**Dmel\CG14695 – IP09589p, Drosophila melanogaster**

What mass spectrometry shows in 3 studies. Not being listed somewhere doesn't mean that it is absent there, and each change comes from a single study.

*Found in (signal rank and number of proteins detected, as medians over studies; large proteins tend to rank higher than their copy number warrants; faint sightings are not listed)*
S2R+ cells | no. 2500 of 4200 (1 study)

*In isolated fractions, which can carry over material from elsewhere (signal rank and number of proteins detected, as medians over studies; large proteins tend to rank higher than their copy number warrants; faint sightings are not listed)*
L2-4 cells, cytoplasm | no. 920 of 3300 (1 study)

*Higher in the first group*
Virilizer knockdown vs lacZ control knockdown — Drosophila S2R+ cells — 1.9x (n=4)

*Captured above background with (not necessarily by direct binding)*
hangover-GFP anti-GFP IP vs untagged control anti-GFP IP — nuclear extracts of Drosophila S2 cells — quantified only in hangover-GFP IP (n=3)